Calponin-homology (CH) domain-containing protein (IGSF9), Gallus gallus [A0A1D5PDK5]

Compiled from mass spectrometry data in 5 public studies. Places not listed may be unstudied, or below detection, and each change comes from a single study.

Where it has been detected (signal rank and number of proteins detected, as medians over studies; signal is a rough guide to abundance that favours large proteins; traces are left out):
chondrogenic micromass culture	#160 of 5900 (1 study)
bursa of Fabricius (Gallus gallus with Reticuloendotheliosis virus)	#170 of 5600 (1 study)
midbrain	#360 of 5800 (1 study)
breast muscle	#770 of 1300 (1 study)

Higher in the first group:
chondrogenic micromass cultures from chicken embryonic limb bud chondroprogenitor cells | day 15 vs day 1 of chondrogenic culture | 1.5-fold (n=3)

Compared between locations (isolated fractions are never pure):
Gallus gallus embryo cells | migrasomes (collagen) vs cell body | 1.5-fold lower (n=3)
Gallus gallus embryo cells | migrasomes (trypsin) vs cell body | 1.7-fold lower (n=2)